**PINX1 PIN2 (TERF1) interacting telomerase inhibitor 1 in Chlorocebus sabaeus [A0A0D9RWG0]**

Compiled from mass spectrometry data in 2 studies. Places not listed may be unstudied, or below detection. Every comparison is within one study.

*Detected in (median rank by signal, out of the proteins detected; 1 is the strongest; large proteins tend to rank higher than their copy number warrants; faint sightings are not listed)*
Vero E6 cells (Chlorocebus sabaeus with Severe acute respiratory syndrome coronavirus 2): rank 2000 of 6100 (1 study)
Vero E6 cells: rank 2000 of 6100 (1 study)
COS-7 cells: rank 5100 of 7900 (1 study)